ubc-13 (Ubiquitin-conjugating enzyme E2 13) in Caenorhabditis elegans [Q95XX0]

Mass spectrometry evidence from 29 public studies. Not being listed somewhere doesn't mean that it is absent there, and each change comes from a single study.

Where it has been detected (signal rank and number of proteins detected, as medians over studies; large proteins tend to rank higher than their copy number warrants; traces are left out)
- whole worm  no. 470 of 1400 (1 study)
- whole body  no. 970 of 5100 (8 studies, middle half 710 to 1300)
- gravid adult  no. 830 of 3400 (1 study)
- larva  no. 860 of 3300 (1 study)
- dauer larva  no. 860 of 3100 (1 study)
- embryo  no. 670 of 1900 (1 study)
- gonad  no. 770 of 2500 (1 study)
- whole animal  no. 1100 of 4700 (4 studies, 880 to 3400)
- L4 larva  no. 1000 of 3800 (2 studies, 1000 to 1100)
- adult worm  no. 930 of 2100 (1 study)
- whole organism  no. 1400 of 4100 (6 studies, 350 to 3000)
- intestine  no. 1100 of 2100 (1 study)
- young adult  no. 2100 of 5200 (2 studies, 1800 to 2500)

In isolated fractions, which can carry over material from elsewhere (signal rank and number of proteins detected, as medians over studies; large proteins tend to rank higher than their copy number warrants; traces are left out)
- L4 larva, mitochondria  no. 1100 of 5900 (1 study)
- whole animal, insoluble fraction  no. 1100 of 3900 (1 study)

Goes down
- day 6 vs day 0, wild type, in insoluble protein aggregates from Caenorhabditis elegans: 1.9× (n=3)

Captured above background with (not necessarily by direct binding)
- ENDU-2::EGFP pull-down vs control pull-down, in anti-GFP immunoprecipitates from Caenorhabditis elegans animals: quantified only in ENDU-2 IP (n=2)

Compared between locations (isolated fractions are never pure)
- gonad vs intestine, tissue pooled from five worms, in Caenorhabditis elegans: 1.9× higher (n=4)

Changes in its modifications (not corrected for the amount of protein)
- K83 ubiquitination (diGly remnant on lysine) (Q95XX0): rpn-6 RNAi vs empty-vector RNAi, in whole day-5 adult Caenorhabditis elegans worms: 13× lower (n=3)